**PF3D7_0805100, Uncharacterized protein in Plasmodium falciparum**

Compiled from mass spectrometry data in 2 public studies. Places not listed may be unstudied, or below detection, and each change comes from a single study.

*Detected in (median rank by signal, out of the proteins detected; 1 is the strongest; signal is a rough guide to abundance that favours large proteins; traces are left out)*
- cultured cells; no. 1700 of 4100 (1 study)
- gametocytes; no. 2000 of 4300 (1 study)

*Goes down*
- GD1 knockout vs wild type, day 3, in Plasmodium falciparum gametocytes in cultured human red blood cells: 2.5-fold (n=5)
- GD1 knockout vs wild type, day 5, in Plasmodium falciparum gametocytes in cultured human red blood cells: 5.1-fold (n=5)

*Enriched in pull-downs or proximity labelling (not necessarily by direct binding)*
- SPM3-BirA*-GFP pull-down vs parental control pull-down, in streptavidin pull-downs from Plasmodium falciparum 3D7-iGP stage III gametocytes grown in human erythrocytes: 3.2-fold (n=3)